# ADPRS (ADP-ribosylhydrolase ARH3) in Bos taurus

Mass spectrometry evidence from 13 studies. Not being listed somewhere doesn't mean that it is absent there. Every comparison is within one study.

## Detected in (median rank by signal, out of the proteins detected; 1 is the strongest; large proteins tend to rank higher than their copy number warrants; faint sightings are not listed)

- cumulus cells  #280 of 2100 (1 study)
- submandibular gland  #910 of 3100 (1 study)
- kidney  #1700 of 5200 (1 study)
- testis  #1700 of 4400 (1 study)
- sperm  #1200 of 2100 (2 studies)
- arcuate nucleus  #1900 of 4300 (1 study)
- rumen epithelium  #1600 of 3000 (1 study)
- anterior pituitary  #2400 of 3800 (1 study)
- granulosa cells  #2700 of 4100 (1 study)

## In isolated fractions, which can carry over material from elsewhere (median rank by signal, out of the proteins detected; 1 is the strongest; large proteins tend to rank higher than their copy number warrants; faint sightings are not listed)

- ovarian medulla, decellularized extracellular matrix  #660 of 2200 (1 study)
- heart, mitochondria  #960 of 3500 (1 study)

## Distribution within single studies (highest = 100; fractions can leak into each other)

- ovarian medulla decellularized extracellular matrix 100, ovarian cortex decellularized extracellular matrix 46, endometrium decellularized extracellular matrix 40, oviduct decellularized extracellular matrix 32

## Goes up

- corpus luteum of German Fleckvieh dairy cows; pregnancy month >7 vs month 1-2: 1.6x (n=8)

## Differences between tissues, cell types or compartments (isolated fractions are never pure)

- Bos taurus decellularized extracellular matrix; ovarian cortex vs ovarian medulla: 2.1x lower (n=10)